Pseudomonas aeruginosa hpcC – 5-carboxy-2-hydroxymuconate semialdehyde dehydrogenase

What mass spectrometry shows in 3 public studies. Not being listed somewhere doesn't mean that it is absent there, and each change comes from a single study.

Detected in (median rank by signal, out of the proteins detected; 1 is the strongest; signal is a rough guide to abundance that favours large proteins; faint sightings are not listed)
cultured cells (Pseudomonas aeruginosa with Pseudomonas phage phiKZ); #1500 of 2700 (1 study)

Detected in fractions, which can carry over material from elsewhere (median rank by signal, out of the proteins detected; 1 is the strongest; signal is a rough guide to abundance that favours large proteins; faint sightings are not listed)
cultured cells, soluble fraction; #640 of 2200 (1 study)

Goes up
Pseudomonas aeruginosa UCBPP-PA14 cells in MOPS minimal medium | nutrient-replete growth vs 48 h nitrogen starvation | 8.4-fold (n=4)